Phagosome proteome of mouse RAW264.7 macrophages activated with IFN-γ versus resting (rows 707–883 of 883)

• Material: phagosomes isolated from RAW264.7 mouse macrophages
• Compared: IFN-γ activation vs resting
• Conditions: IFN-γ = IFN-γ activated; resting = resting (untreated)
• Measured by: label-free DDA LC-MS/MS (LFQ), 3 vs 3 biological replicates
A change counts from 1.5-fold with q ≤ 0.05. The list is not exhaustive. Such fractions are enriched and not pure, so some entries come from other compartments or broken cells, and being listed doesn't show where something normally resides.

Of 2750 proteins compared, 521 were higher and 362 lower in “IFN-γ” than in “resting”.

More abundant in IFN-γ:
gene_name	description	fold
Cd68	Macrosialin	2.2×
Rpl6	Large ribosomal subunit protein eL6	2.2×
Dnajb1	DnaJ homolog subfamily B member 1	2.2×
Tars1	Threonine--tRNA ligase 1, cytoplasmic	2.2×
Eif2s1	Eukaryotic translation initiation factor 2 subunit 1	2.2×
Nop58	Nucleolar protein 58	2.2×
Stip1	Stress-induced-phosphoprotein 1	2.2×
Tubb2a/Tubb2b	Tubulin beta-2A chain	2.2×
Ctsb	Cathepsin B	2.2×
Eif4e	Eukaryotic translation initiation factor 4E	2.2×
Canx	Calnexin	2.2×
Ube2n	Ubiquitin-conjugating enzyme E2 N	2.2×
Psma5	Proteasome subunit alpha type-5	2.2×
Gnas	Guanine nucleotide-binding protein G(s) subunit alpha isoforms short	2.2×
Adh5	Alcohol dehydrogenase class-3	2.2×
Clec4e	C-type lectin domain family 4 member E	2.2×
Sidt2	SID1 transmembrane family member 2	2.2×
Acadl	Long-chain specific acyl-CoA dehydrogenase, mitochondrial	2.2×
Mthfd2	Bifunctional methylenetetrahydrofolate dehydrogenase/cyclohydrolase, mitochondrial	2.2×
Asns	Asparagine synthetase [glutamine-hydrolyzing]	2.2×
Itgb2	Integrin beta-2	2.1×
Atp6ap1	V-type proton ATPase subunit S1	2.1×
Stxbp1	Syntaxin-binding protein 1	2.1×
Syngr2	Synaptogyrin-2	2.1×
Ppm1h	Protein phosphatase 1H	2.1×
Hpcal1	Hippocalcin-like protein 1	2.1×
Atp1a1	Sodium/potassium-transporting ATPase subunit alpha-1	2.1×
Stx16	Syntaxin-16	2.1×
Eno1	Alpha-enolase	2.1×
H4c1	Histone H4	2.1×
Atp8a1	Phospholipid-transporting ATPase IA	2.1×
Rab18	Ras-related protein Rab-18	2.1×
Glg1	Golgi apparatus protein 1	2.1×
Snap23	Synaptosomal-associated protein 23	2.1×
Bsg	Basigin	2.1×
Snrpb2	U2 small nuclear ribonucleoprotein B''	2.1×
Chmp1b1/Chmp1b2	Charged multivesicular body protein 1B1	2.1×
Gng10	Guanine nucleotide-binding protein G(I)/G(S)/G(O) subunit gamma-10	2.1×
Mndal	Myeloid cell nuclear differentiation antigen-like protein	2.1×
Cd82	CD82 antigen	2.1×
Chordc1	Cysteine and histidine-rich domain-containing protein 1	2.1×
Gapdh	Glyceraldehyde-3-phosphate dehydrogenase	2.1×
Dennd1a	DENN domain-containing protein 1A	2.1×
Myo1g	Unconventional myosin-Ig	2.1×
Pdcd5	Programmed cell death protein 5	2×
Stxbp2	Syntaxin-binding protein 2	2×
Sypl1	Synaptophysin-like protein 1	2×
Psma7/Psma8	Proteasome subunit alpha type-7	2×
Eif2ak2	Interferon-induced, double-stranded RNA-activated protein kinase	2×
Slc7a5	Large neutral amino acids transporter small subunit 1	2×
Evi2a	Protein EVI2A	2×
Rtn4	Reticulon-4	2×
Snrpd2	Small nuclear ribonucleoprotein Sm D2	2×
Hnrnpc	Heterogeneous nuclear ribonucleoproteins C1/C2	2×
Ubl3	Ubiquitin-like protein 3	2×
Adam8	Disintegrin and metalloproteinase domain-containing protein 8	2×
Rap1a	Ras-related protein Rap-1A	2×
Psmc2	26S proteasome regulatory subunit 7	2×
Ccny	Cyclin-Y	2×
Pik3ap1	Phosphoinositide 3-kinase adapter protein 1	2×
Trpv2	Transient receptor potential cation channel subfamily V member 2	2×
Nub1	NEDD8 ultimate buster 1	2×
Bzw2	eIF5-mimic protein 1	2×
Cmtm3	CKLF-like MARVEL transmembrane domain-containing protein 3	2×
Clcn3	H(+)/Cl(-) exchange transporter 3	2×
Map2k1	Dual specificity mitogen-activated protein kinase kinase 1	2×
Sh3glb1	Endophilin-B1	2×
Rab5b	Ras-related protein Rab-5B	2×
Capza1	F-actin-capping protein subunit alpha-1	2×
Eea1	Early endosome antigen 1	2×
Lrrfip1/Lrrfip2	Leucine-rich repeat flightless-interacting protein 1	2×
Rnh1	Ribonuclease inhibitor	1.9×
Ube2d3/Ube2d2/Ube2d1	Ubiquitin-conjugating enzyme E2 D3	1.9×
Etfa	Electron transfer flavoprotein subunit alpha, mitochondrial	1.9×
Prkcd	Protein kinase C delta type	1.9×
Gns	N-acetylglucosamine-6-sulfatase	1.9×
Gnai2	Guanine nucleotide-binding protein G(i) subunit alpha-2	1.9×
Ube2q2	Ubiquitin-conjugating enzyme E2 Q2	1.9×
Serpinb6	Serpin B6	1.9×
Actb	Actin, cytoplasmic 1	1.9×
Calm3/Calm2/Calm1/…	Calmodulin-3	1.9×
Cndp2	Cytosolic non-specific dipeptidase	1.9×
Numbl	Numb-like protein	1.9×
Anxa5	Annexin A5	1.9×
Eif3c	Eukaryotic translation initiation factor 3 subunit C	1.9×
Trim14	Tripartite motif-containing protein 14	1.9×
Niban1	Protein Niban 1	1.9×
Lpp	Lipoma-preferred partner homolog	1.9×
Lcp1	Plastin-2	1.9×
Srsf3	Serine/arginine-rich splicing factor 3	1.9×
Tmem106a	Transmembrane protein 106A	1.9×
Ubxn4	UBX domain-containing protein 4	1.8×
Vwa5a	von Willebrand factor A domain-containing protein 5A	1.8×
Npm1	Nucleophosmin	1.8×
Wdfy2	WD repeat and FYVE domain-containing protein 2	1.8×
Nrp2	Neuropilin-2	1.8×
Ifitm3	Interferon-induced transmembrane protein 3	1.8×
Coro7	Coronin-7	1.8×
Acp2	Lysosomal acid phosphatase	1.8×
Rab7a	Ras-related protein Rab-7a	1.8×
Clcn5	H(+)/Cl(-) exchange transporter 5	1.8×
Zfp36	mRNA decay activator protein ZFP36	1.8×
Ddx39a	ATP-dependent RNA helicase DDX39A	1.8×
Sppl2a	Signal peptide peptidase-like 2A	1.8×
Eif4e2	Eukaryotic translation initiation factor 4E type 2	1.8×
Cadm1	Cell adhesion molecule 1	1.8×
Eif3g	Eukaryotic translation initiation factor 3 subunit G	1.8×
Rps12	Small ribosomal subunit protein eS12	1.8×
Gnai3	Guanine nucleotide-binding protein G(i) subunit alpha-3	1.8×
Vps26a	Vacuolar protein sorting-associated protein 26A	1.7×
Diaph1	Protein diaphanous homolog 1	1.7×
Plxnb2	Plexin-B2	1.7×
Mdh2	Malate dehydrogenase, mitochondrial	1.7×
Aprt	Adenine phosphoribosyltransferase	1.7×
Dnm2	Dynamin-2	1.7×
Wdr1	WD repeat-containing protein 1	1.7×
Washc2	WASH complex subunit 2	1.7×
Ufd1	Ubiquitin recognition factor in ER-associated degradation protein 1	1.7×
Rab3d	Ras-related protein Rab-3D	1.7×
Cap1	Adenylyl cyclase-associated protein 1	1.7×
Tln1	Talin-1	1.7×
Alcam	CD166 antigen	1.6×
Nisch	Nischarin	1.6×
Rps3	Small ribosomal subunit protein uS3	1.6×
Rab2a	Ras-related protein Rab-2A	1.6×
Rpl23a	Large ribosomal subunit protein uL23	1.6×
Hspa8	Heat shock cognate 71 kDa protein	1.6×
Jak1	Tyrosine-protein kinase JAK1	1.5×
Rab6a/Rab6b	Ras-related protein Rab-6A	1.5×
Napa	Alpha-soluble NSF attachment protein	1.5×

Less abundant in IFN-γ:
gene_name	protein	fold
Stt3b	Dolichyl-diphosphooligosaccharide--protein glycosyltransferase subunit STT3B	1.9×
Mogs	Mannosyl-oligosaccharide glucosidase	1.9×
Sarnp	SAP domain-containing ribonucleoprotein	1.8×
Bmp2k	BMP-2-inducible protein kinase	1.8×
Zfand2b	AN1-type zinc finger protein 2B	1.8×
Lman1	Protein ERGIC-53	1.8×
Adss1	Adenylosuccinate synthetase isozyme 1	1.8×
Kif2a	Kinesin-like protein KIF2A	1.8×
Mtrex	Exosome RNA helicase MTR4	1.8×
Fyb1	FYN-binding protein 1	1.8×
Zfyve19	Abscission/NoCut checkpoint regulator	1.8×
Slc15a4	Solute carrier family 15 member 4	1.8×
Lsg1	Large subunit GTPase 1 homolog	1.8×
Nucb1	Nucleobindin-1	1.8×
Apex1	DNA repair nuclease/redox regulator APEX1	1.8×
Imp3	U3 small nucleolar ribonucleoprotein protein IMP3	1.8×
Atp6v1g1	V-type proton ATPase subunit G 1	1.8×
Lats1	Serine/threonine-protein kinase LATS1	1.8×
Acp1	Low molecular weight phosphotyrosine protein phosphatase	1.8×
Cyb5b	Cytochrome b5 type B	1.8×
Smad2	Mothers against decapentaplegic homolog 2	1.8×
Epb41l2	Band 4.1-like protein 2	1.8×
Diaph3	Protein diaphanous homolog 3	1.7×
Rpl7	Large ribosomal subunit protein uL30	1.7×
Cetn2	Centrin-2	1.7×
Rpa1	Replication protein A 70 kDa DNA-binding subunit	1.7×
Nsun2	RNA cytosine C(5)-methyltransferase NSUN2	1.7×
Rbm22	Pre-mRNA-splicing factor RBM22	1.7×
Uggt1	UDP-glucose:glycoprotein glucosyltransferase 1	1.7×
Epb41	Protein 4.1	1.7×
Mcm5	DNA replication licensing factor MCM5	1.7×
Igsf8	Immunoglobulin superfamily member 8	1.7×
Smu1	WD40 repeat-containing protein SMU1	1.7×
Mtfr1l	Mitochondrial fission regulator 1-like	1.6×
Luc7l2	Putative RNA-binding protein Luc7-like 2	1.6×
Ppp1r9b	Neurabin-2	1.6×
Utp15	U3 small nucleolar RNA-associated protein 15 homolog	1.6×
Rpl9	Large ribosomal subunit protein uL6	1.6×
Macf1	Microtubule-actin cross-linking factor 1, isoforms 1/2/3/4	1.6×
Tyrobp	TYRO protein tyrosine kinase-binding protein	1.6×
Ctnnd1	Catenin delta-1	1.6×
Tpr	Nucleoprotein TPR	1.6×
Vapa	Vesicle-associated membrane protein-associated protein A	1.6×
Erp44	Endoplasmic reticulum resident protein 44	1.6×
Itgav	Integrin alpha-V	1.6×
Numb	Protein numb homolog	1.5×
Picalm	Phosphatidylinositol-binding clathrin assembly protein	1.5×